Title: Danio rerio timm9, Mitochondrial import inner membrane translocase subunit Tim9 [Q9W762]

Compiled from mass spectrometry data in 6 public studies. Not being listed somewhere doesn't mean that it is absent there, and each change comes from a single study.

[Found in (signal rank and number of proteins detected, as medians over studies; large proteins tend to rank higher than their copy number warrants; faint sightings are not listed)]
larval trunk; no. 640 of 5700 (1 study)
liver; no. 700 of 5200 (1 study)
brain; no. 290 of 800 (1 study)
ventricle; no. 1100 of 5000 (1 study)
atrium; no. 1500 of 5300 (1 study)
retina; no. 780 of 1300 (1 study)
larva; no. 3800 of 6000 (1 study)